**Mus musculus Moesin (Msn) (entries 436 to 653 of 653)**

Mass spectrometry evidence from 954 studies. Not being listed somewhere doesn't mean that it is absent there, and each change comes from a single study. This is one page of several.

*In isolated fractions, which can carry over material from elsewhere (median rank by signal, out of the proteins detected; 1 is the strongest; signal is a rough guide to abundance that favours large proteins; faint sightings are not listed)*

MC38 cells, culture medium: no. 100 of 1800 (1 study)
placenta, extracellular vesicles: no. 88 of 1200 (1 study)
splenic dendritic cells, plasma membrane: no. 97 of 1400 (1 study)
Melan-A cells, extracellular vesicles: no. 77 of 830 (1 study)
pancreatic stellate cells, culture medium: no. 44 of 260 (1 study)
mesothelial cells, cytosol: no. 180 of 4200 (1 study)
small intestine, extracellular vesicles: no. 86 of 900 (1 study)
pancreatic ductal adenocarcinoma cells, integrin adhesion complexes: no. 60 of 420 (1 study)
dermal fibroblasts, culture medium: no. 67 of 510 (3 studies, 19 to 82)
liver, post-nuclear supernatant: no. 190 of 3800 (1 study)
RAW264.7 osteoclast-like cells, extracellular vesicles: no. 79 of 610 (1 study)
B16-F1 cells, extracellular vesicles: no. 120 of 1500 (1 study)
kidney, extracted fraction: no. 160 of 2300 (1 study)
blood serum, depleted of abundant proteins: no. 140 of 1700 (2 studies, 110 to 170)
brown adipose tissue, mitochondria: no. 180 of 2700 (2 studies, 170 to 200)
tail tendon, soluble fraction: no. 180 of 2600 (1 study)
blood plasma, extracellular vesicles: no. 120 of 1100 (2 studies, 68 to 170)
C2C12 cells, extracellular vesicles: no. 84 of 540 (1 study)
induced regulatory T cells, cell surface: no. 180 of 2400 (1 study)
embryonic fibroblasts, chromatin gradient fraction 2: no. 170 of 1900 (1 study)
67NR cells, extracellular vesicles: no. 87 of 510 (1 study)
pancreas, soluble fraction: no. 250 of 4000 (1 study)
RAW264.7 cells, phagosomes: no. 210 of 2800 (1 study)
heart, membranes: no. 280 of 3800 (2 studies, 210 to 340)
K7M2 cells, extracellular vesicles: no. 120 of 700 (1 study)
retina, membranes: no. 310 of 4200 (1 study)
urinary bladder, integral membranes: no. 210 of 1800 (1 study)
heart, integral membranes: no. 170 of 1100 (1 study)
stem cells, chromatin: no. 340 of 4300 (1 study)
brain, synaptic vesicles: no. 300 of 3100 (1 study)
liver, nuclear extract: no. 450 of 6500 (1 study)
small intestinal epithelial cells, membranes: no. 450 of 6400 (1 study)
brain, RNA-bound proteins (XRNAX): no. 150 of 670 (1 study)
liver, extracellular matrix: no. 300 of 2800 (1 study)
brain, extracellular vesicles: no. 360 of 3700 (1 study)
brown adipocytes, mitochondria: no. 340 of 3200 (1 study)
cerebellar neurons, axons: no. 200 of 1100 (1 study)
sciatic nerve, myelin: no. 200 of 1000 (1 study)
tail tendon, high salt/SDS extract: no. 240 of 1100 (1 study)
hepatic stellate cells, membranes: no. 460 of 3900 (1 study)
gastrocnemius muscle, soluble fraction: no. 480 of 4300 (1 study)
splenic dendritic cells, intracellular compartment: no. 300 of 1500 (1 study)
skeletal muscle, integral membranes: no. 260 of 1100 (1 study)
brain, membranes: no. 490 of 3700 (4 studies, 190 to 720)
RAW264.7 cells, exosomes: no. 230 of 790 (1 study)
epiblast stem cells, chromatin: no. 540 of 4000 (1 study)
blood serum, VLDL: no. 270 of 960 (1 study)
embryonic stem cells, cytosol: no. 500 of 3300 (1 study)
mesothelial cells, membranes: no. 680 of 6000 (1 study)
striatum, synaptosomes: no. 790 of 7800 (1 study)
heart, mitochondria: no. 500 of 3000 (1 study)
retina photoreceptor segments, photoreceptor segments: no. 520 of 3000 (1 study)
skeletal muscle, soluble fraction: no. 530 of 3100 (1 study)
dental epithelium, nucleus: no. 430 of 2000 (1 study)
B16-F10 cells, protein aggregates: no. 360 of 1400 (1 study)
retina outer nuclear layer, outer nuclear layer: no. 570 of 3200 (1 study)
testis, 80S ribosomes: no. 410 of 1400 (1 study)
liver, cytoplasm: no. 960 of 6600 (1 study)
adipocytes, extracellular vesicles: no. 510 of 1800 (1 study)
embryonic stem cells, nuclear extract: no. 720 of 3200 (2 studies, 670 to 770)
hippocampus, synaptosomes: no. 930 of 4800 (3 studies, 640 to 1600)
embryonic stem cells, nucleus: no. 1000 of 5400 (2 studies, 400 to 1600)
inferior colliculus, synaptosome-enriched P2 fraction: no. 990 of 4700 (1 study)
brain, mitochondria: no. 760 of 2700 (2 studies, 670 to 840)
early differentiated embryonic stem cells, chromatin: no. 950 of 4200 (1 study)
cerebellum, synaptic membranes: no. 810 of 3000 (1 study)
frontal cortex, synaptosomes: no. 840 of 3000 (1 study)
cerebral cortex, synaptoneurosomes: no. 1600 of 8600 (1 study)
cerebral cortex, synaptosomes: no. 1400 of 6400 (2 studies, 1000 to 1800)
embryonic stem cells, chromatin: no. 1700 of 7900 (1 study)
hippocampus, cytosol: no. 1900 of 7800 (1 study)
cerebral cortex, cytosol: no. 2100 of 8200 (1 study)

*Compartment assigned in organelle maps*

plasma membrane: E14TG2a cells
cytoplasm: liver

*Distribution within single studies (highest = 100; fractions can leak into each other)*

left ventricle 100, right ventricle 93, right atrium 55, left atrium 50
glomerular endothelial cells 100, mesangial cells 46, podocytes 39
lung 100, spleen 80, kidney 43, heart 36, down to liver 28
kidney 100, liver 31, brain 20
lung 100, spleen 60, thymus 38, kidney 10
cultured microglia 100, microglia 41, BV-2 cells 26
kidney 100, liver 36, brain 23
lung 100, kidney 33, heart 31, gonadal adipose tissue 27, down to brain 5
sciatic nerve 100, dorsal root ganglion 48, paw skin 33, dorsal spinal cord 18
cerebellum 100, septum 54, tectum 39, striatum 39, down to frontal cortex 31
fractions of 4T1 cells: motile vesicles 100, large extracellular vesicles 59, blebbisomes 51, small extracellular vesicles 38, down to 2800 g pellet 36

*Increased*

conditioned medium of lethally irradiated mouse 3T3-J2 fibroblast feeder cells; low-quality vs standard-quality feeder layer, medium at 16 h: 1.5× (n=3)
3T3-L1 adipocytes differentiated in culture; Lactobacillus reuteri lysate vs untreated, day 8 of differentiation: 1.5× (n=4)
primary B cells from mouse lymph nodes, activated in culture; rapamycin vs no rapamycin, both with anti-IgM + anti-CD40 + IL-4: 1.6× (n=3)
single pre-implantation mouse embryos; mTOR inhibitor (2 days) vs normal E4.5: 1.5× (n=5)
single pre-implantation mouse embryos; mTOR inhibitor (5 days) vs normal E4.5: 1.8× (n=4)
myelin purified from brains of mice; Fa2h knockout vs wild type, at 13 months of age: 1.5× (n=3)
decellularized extracellular matrix of colon from mice; DSS colitis day 10 vs healthy: 1.8× (n=5)
corpus callosum of mice; lysolecithin lesion at 7 dpi vs no injection: 3× (n=4)
corpus callosum of mice; lysolecithin lesion at 14 dpi vs no injection: 3.1× (n=5)
distal colon of mice; treated vs untreated: 1.8× (n=8)
post-nuclear supernatant of doxycycline-induced Cas9 mouse embryonic fibroblasts; Wdr7 knockout vs control sgRNA: 1.7× (n=4)
gastrocnemius muscle of adult male mice; COX10 knockout vs wild type: 1.8× (n=3)
mouse embryonic stem cell-derived gastruloids; 48 h vs 0 h: 1.7× (n=3)
mouse embryonic stem cell-derived gastruloids; 72 h vs 0 h: 1.7× (n=3)
mouse embryonic stem cell-derived gastruloids; 96 h vs 0 h: 1.6× (n=3)
heart tissue of mice; heterozygous Chchd10 mutant knock-in vs wild type: 1.9× (n=4)
conditioned medium (secretome) of cultured wild-type mouse hepatocytes; TGFB1 vs untreated, in wild-type hepatocytes: 1.6× (n=4)
dentate gyrus bottom of the hippocampus of mice, laser-microdissected; 7 days after traumatic brain injury vs sham: 5× (n=3)
hippocampus of female mice; Tg-SwDI vs wild type, both placebo treated: 1.5× (n=4)
neutrophils differentiated from mouse Hoxb8 cells for 4 days vs mouse Hoxb8 cell-derived progenitors, before differentiation; day 4 neutrophils vs day 0 progenitors, control cells: 3× (n=3)
immortalized bone-marrow-derived macrophages from mice; Pam3CSK4 priming then transfected Kdo2-lipid A vs untreated: 1.5× (n=3)
kidney of adult mice; unilateral ureteral obstruction vs sham operation: 1.7× (n=5)
whole lenses of postnatal day 1 C57BL/6J mice; K6W-Ub transgenic vs wild type, at postnatal day 1: 1.4× (n=3)
leukemia stem cell-enriched GFP+Kit+ bone marrow cells from mice transplanted with LSK cells transduced with an oncogene; AML1-ETO-driven vs MLL-AF9-driven leukemia: 2.6× (n=4)
liver of C57BL/6N-background mice; Apc/Smad4 intestinal cancer cachexia vs wild-type littermates, males: 1.3× (n=2)
liver of mice; CDAHFD vs regular chow: 1.6× (n=6)
liver of male C57BL/6 mice; CCl4 vs olive oil control: 1.4× (n=3)
liver of LAP-tTA/tetO-MYC mice; MYC-driven hepatocellular carcinoma (MYC on) vs normal liver (MYC off): 2.7× (n=9)
mouse lung tumor-derived cells expressing Eml4-Alk variant 1; lorlatinib vs DMSO: 1.6× (n=4)
pancreas of mice; cerulein-induced acute pancreatitis vs sham: 2.1× (n=6)
pancreatic islets of female mice; beta-cell Vps41 knockout vs floxed control: 2× (n=3)
primary hepatocytes isolated from liver of adult male C57BL/6NTac mice and 2D-cultured vs liver of adult male C57BL/6NTac mice; 24 h 2D culture of primary hepatocytes vs whole liver: 9.3× (n=8)
prostate tissue of mice; hormone pellet (8 weeks) vs untreated: 1.9× (n=7)
proximal colon of mice; treated vs untreated: 1.8× (n=8)
neural retina of mice; AdipoR1 knockout vs wild type: 1.7× (n=6)
retina of dark-reared C57BL/6J mice at about postnatal day 37; rd10 retinal degeneration vs wild type, both dark-reared: 1.6× (n=4)
retinas of young adult C57BL/6J mice raised in the dark until P28 then in cyclic light; rd10 retinal degeneration vs wild type: 2.4× (n=6)
right ventricle of mice; Pkp2 conditional knockout vs control: 1.5× (n=5)
skin of mice; skin incision vs sham: 1.6× (n=3)
back skin of adult mice; imiquimod with vehicle gel vs vehicle gel only: 1.9× (n=6)
spleen of C57BL/6J mice; 4 weeks vs 1 week of age: 2.1× (n=10)
synaptic membrane fraction from striatum of mice; glutamatergic neuron-specific Fbxo7 knockout vs wild type: 1.5× (n=3)
tears of adult female mice; corneal abrasion (18 h) vs basal, in Pax6+/- mutant mice: 3.5× (n=5)
tears of adult male mice; corneal abrasion (18 h) vs basal, in Pax6+/- mutant mice: 3× (n=5)
testis of 11-month-old male mice; human aromatase overexpression (AROM+) vs wild type: 4.7× (n=3)
testis of six-week-old male C57 mice; NHWD870 (4 mg/kg, 3 weeks) vs untreated: 1.4× (n=3)

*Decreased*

secreted proteins in concentrated culture supernatant of mouse 9091 pancreatic cancer cells; trametinib plus nintedanib (3 days) vs untreated: 1.5× (n=3)
secreted proteins in concentrated culture supernatant of mouse 9091 pancreatic cancer cells; trametinib plus nintedanib (7 days) vs untreated: 1.6× (n=3)
primary B cells from mouse lymph nodes, activated in culture; LPS + IL-4 stimulation vs naive: 2× (n=3)
primary B cells from mouse lymph nodes; activated vs naive: 1.9× (n=3)
CD19+ B cells sorted from lymph nodes of adult C57BL/6 mice; LPS and IL-4 (24 h) vs naive: 1.6× (n=3)
splenic CD23+ B cells from mice, purified and stimulated in vitro; TLR9 ligand added vs none, in wild-type B cells stimulated with anti-IgM and anti-CD40: 1.3× (n=4)
B cells purified from lymph nodes of adult C57BL/6 mice; anti-CD40 + IL-4 (40 h) vs naive: 2.6× (n=3)
B cells purified from lymph nodes of adult C57BL/6 mice; anti-IgM (40 h) vs naive: 2.1× (n=3)
B cells purified from lymph nodes of adult C57BL/6 mice; anti-IgM + anti-CD40 (40 h) vs naive: 3× (n=3)
B cells purified from lymph nodes of adult C57BL/6 mice; anti-IgM + anti-CD40 + IL-4 (40 h) vs naive: 3.6× (n=3)
B cells purified from lymph nodes of adult C57BL/6 mice; anti-IgM + IL-4 (40 h) vs naive: 3.2× (n=3)
primary CD4+ T cells from mice transduced with an empty vector; CD3/CD28 activation for 24 h vs non-stimulated, empty vector: 1.7× (n=4)
primary CD4+ T cells from mice transduced with an empty vector; CD3/CD28 activation for 48 h vs non-stimulated, empty vector: 2.1× (n=4)
CD8+ T cells from wild-type mice; CD3/CD28 stimulation for 48 h vs not stimulated, Foxk1 knockout: 2.8× (n=4)
cochleae of male BALB/c mice vs cochleae of adult male BALB/c mice; neonatal vs normal-hearing adult: 1.6× (n=3)
astrocytes cultured from postnatal cerebral cortex of C57BL/6J mice; EGF + bFGF vs bFGF alone (10-day culture): 1.5× (n=4)
mouse embryonic fibroblasts and early iPSC colonies during reprogramming with Yamanaka factors; CYLD-deficient vs wild-type, day 3 of reprogramming: 1.5× (n=3)
mouse embryonic fibroblasts and early iPSC colonies during reprogramming with Yamanaka factors; CYLD-deficient vs wild-type, day 4 of reprogramming: 2.5× (n=3)
mouse embryonic fibroblasts and early iPSC colonies during reprogramming with Yamanaka factors; day 3 vs day 0 of reprogramming, CYLD-deficient: 1.7× (n=3)
conditioned Opti-MEM medium (secretome) of doxycycline-induced Cas9 mouse embryonic fibroblasts; Dmxl1 and Dmxl2 double knockout vs control sgRNA: 2.4× (n=5)
hearts of C57BL/6J mice; Ant1 knockout vs wild type: 3.9× (n=3)
inguinal white adipose tissue of adult male C57BL/6J mice; high-fat diet-induced obesity vs chow-fed control: 1.7× (n=5)
intestinal epithelial cells isolated from the colon of mice; wild-type Citrobacter rodentium infection vs uninfected: 2.4× (n=2)
liver of female Lal-/- (lysosomal acid lipase-deficient) mice; lanifibranor (30 mg/kg, 21 days) vs vehicle: 1.6× (n=4)
lung tissue of mice; bleomycin vs saline, in Vcan heterozygous mice: 1.6× (n=3)
lung of adult C57BL/6J mice; bleomycin (21 days) vs PBS, in wild type: 1.3× (n=3)
allograft tumors of mouse melanoma cells grown in C57BL/6 mice; Ndufs4 knockout vs non-targeting control: 1.5× (n=4)
naive CD4+ T cells purified from spleens of mice; 24 h activation with anti-CD3/CD28 vs resting, young mice: 1.9× (n=3)
serum-free conditioned medium of mouse RAW264.7 macrophage cells; DMXAA (4 h) vs DMSO: 1.8× (n=3)
sorted male germ cells from mouse testis; round spermatids vs late diplotene spermatocytes: 1.8× (n=3)
sorted male germ cells from mouse testis; zygotene vs leptotene spermatocytes: 1.8× (n=3)
flow-sorted splenic CD4+ T cells from Plasmodium chabaudi-infected mice at day 6 of infection; activated (CD11a-positive) vs control (CD11a-negative) CD4+ T cells, in wild-type mice: 1.8× (n=3)
flow-sorted splenic CD4+ T cells from Plasmodium chabaudi-infected mice at day 6 of infection; activated (CD11a-positive) vs control (CD11a-negative) CD4+ T cells, in P2rx7 knockout mice: 2.4× (n=3)

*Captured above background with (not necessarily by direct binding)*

anti-GFP pull-downs from mouse fibroblasts expressing EGFP-tagged bait; EGFP-Fis1 pull-down vs EGFP-OMP25 pull-down: 2.2× (n=3)
anti-FLAG pull-downs from mouse iMLL-ENL leukemia-initiating cells; wild-type MSN-3xFLAG pull-down vs empty vector: 45× (n=5)
anti-FLAG pull-downs from mouse iMLL-ENL leukemia-initiating cells; C295 mutant MSN-3xFLAG pull-down vs empty vector: 34× (n=5)
chromatin immunoprecipitates from formaldehyde-crosslinked lung of C57BL/6N mice; BMAL1 pull-down vs IgG control, ZT4: 2.5× (n=3)
sciatic nerve axoplasm of mice, pulled down with biotinylated RNA; B2 SINE 5' fragment RNA pull-down vs biotin-only pull-down: 3.3× (n=3)
sciatic nerve axoplasm of mice, pulled down with biotinylated RNA; B2 SINE 3' fragment RNA pull-down vs biotin-only pull-down: 2.6× (n=3)

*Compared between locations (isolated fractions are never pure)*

extracellular vesicles from mouse 4T1 breast cancer cells; MoVes vs small EVs: 3× higher (n=3)
Mus musculus; isolated brain endothelial cells vs full brain tissue: 14× higher (n=4)
Salmonella-infected cecal mucosa of adult C57BL/6 mice, laser-capture microdissected, day 3 after infection; FnBPA5-positive vs FnBPA5-negative regions: 2.9× higher (n=4)
Mus musculus synaptic membranes; cerebellum vs hippocampus, males: 2.4× higher (n=4)
Mus musculus; cerebellum vs frontal cortex: 3.2× higher (n=8)
Mus musculus; GFP-positive interneurons vs GFP-negative cells, both from sham mice: 6.4× lower (n=6)
Mus musculus; GFP-positive interneurons vs GFP-negative cells, both sham: 8.4× lower (n=6)
Mus musculus; dorsal spinal cord vs dorsal root ganglia: 2.6× lower (n=6)
Mus musculus; kidney vs brain: 4.9× higher (n=2)
Mus musculus; kidney vs brain: 4.3× higher (n=2)
Mus musculus nuclear extract; kidney vs liver, ZT4: 2.3× higher (n=3)
Mus musculus nuclear extract; kidney vs liver, ZT7: 1.6× higher (n=3)
Mus musculus nuclear extract; kidney vs liver, ZT10: 2.1× higher (n=3)
Mus musculus; abscess vs cortex, 4 days post infection: 2× higher (n=3)
heart tissue of mice; left atrium vs left ventricle: 1.8× lower (n=3)
Mus musculus; liver vs brain: 1.5× higher (n=2)
Mus musculus; lung vs kidney: 8.8× higher (n=3)
Mus musculus membranes; lung vs liver: 25× higher (n=3)
Mus musculus nuclear extract; lung vs liver, ZT7: 11× higher (n=3)
Mus musculus nuclear extract; lung vs liver, ZT10: 20× higher (n=3)
Mus musculus; mesangial cells vs endothelial cells: 2.1× lower (n=5)
Mus musculus; podocytes vs endothelial cells: 2.6× lower (n=5)
heart tissue of mice; right atrium vs right ventricle: 1.7× lower (n=3)
Mus musculus T-cell blasts; TIS vs parental cell lysate: 37× higher (n=3)
Mus musculus T-cell blasts; exosomes vs parental cell lysate: 58× higher (n=3)
Mus musculus T-cell blasts; TIS vs parental cell lysate: 39× higher (n=3)
Mus musculus T-cell blasts; exosomes vs parental cell lysate: 18× higher (n=3)
Mus musculus; thymus vs spleen: 1.8× lower (n=3)

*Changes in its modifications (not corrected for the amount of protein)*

S384 phosphorylation (P26041): hippocampus of adult male C57BL/6N mice; pilocarpine-induced status epilepticus vs mock treatment, both 24 h after, diazepam given to both: 3.1× higher (n=4)
S407 phosphorylation (P26041): mouse Ba/F3 pro-B cells expressing JAK2; EPO vs untreated, wild-type JAK2: 2.4× higher (n=4)
S407 phosphorylation (P26041): mouse Ba/F3 pro-B cells expressing JAK2; ruxolitinib and EPO vs EPO alone, wild-type JAK2: 2.1× lower (n=4)
S407 phosphorylation (P26041): mouse Ba/F3 pro-B cells expressing JAK2 V617F; MEK inhibitor vs DMSO: quantified only in MEK inhibitor (n=4)
S407 phosphorylation (P26041): ULK1/ULK2 double knockout mouse embryonic fibroblasts; human ULK1 re-expression vs vector control, both starved in HBSS: 3.5× higher (n=5)
S407 phosphorylation (P26041): quiescent primary lung fibroblasts from mice, grown to confluence in culture; 32 °C vs 37 °C, both in 350 mOsm/l medium: 1.9× lower (n=2)
S491 phosphorylation (P26041): ULK1/ULK2 double knockout mouse embryonic fibroblasts; human ULK1 re-expression vs vector control, both starved in HBSS: 3× higher (n=5)
S504 phosphorylation (P26041): ULK1/ULK2 double knockout mouse embryonic fibroblasts; HBSS starvation (1 h) vs fed DMEM, in ULK1-re-expressing cells: 1.6× higher (n=5)
S576 phosphorylation (P26041): mouse 3T3-L1 adipocytes differentiated in culture; dexamethasone vs untreated, both insulin-stimulated: 1.6× lower (n=4)
S576 phosphorylation (P26041): mouse 3T3-L1 adipocytes differentiated in culture; dexamethasone vs untreated, both unstimulated: 1.9× lower (n=4)
S576 phosphorylation (P26041): ULK1/ULK2 double knockout mouse embryonic fibroblasts; HBSS starvation (1 h) vs fed DMEM, in ULK1-re-expressing cells: 1.6× higher (n=5)
S576 phosphorylation (P26041): quiescent primary lung fibroblasts from mice, grown to confluence in culture; 450 mOsm/l medium vs 350 mOsm/l control, both at 37 °C: 1.4× lower (n=2)
S576 phosphorylation (P26041): quiescent primary lung fibroblasts from mice, grown to confluence in culture; 32 °C vs 37 °C, both in 350 mOsm/l medium: 1.4× lower (n=2)
S576 phosphorylation (P26041): mouse NMuMG mammary epithelial cells stably expressing the indicated construct; Fgfr2 lacking exon 18 overexpression vs GFP: 2.3× higher (n=4)
S576 phosphorylation (P26041): mouse NMuMG mammary epithelial cells stably expressing the indicated construct; Fgfr2 lacking exon 18 vs full-length Fgfr2: 1.5× higher (n=4)
S74 phosphorylation (P26041): ULK1/ULK2 double knockout mouse embryonic fibroblasts; HBSS starvation (1 h) vs fed DMEM, in ULK1-re-expressing cells: 1.8× higher (n=5)
Y134 phosphotyrosine (P26041): mouse NMuMG mammary epithelial cells stably expressing the indicated construct; Fgfr2 lacking exon 18 vs full-length Fgfr2: 2.4× higher (n=3)
Y205 phosphotyrosine (P26041): mouse NMuMG mammary epithelial cells stably expressing the indicated construct; Fgfr2 lacking exon 18 vs full-length Fgfr2: quantified only in Fgfr2-dE18 (n=3)
Y556 phosphotyrosine (P26041): mouse NMuMG mammary epithelial cells stably expressing the indicated construct; Fgfr2 lacking exon 18 vs full-length Fgfr2: 2.9× higher (n=3)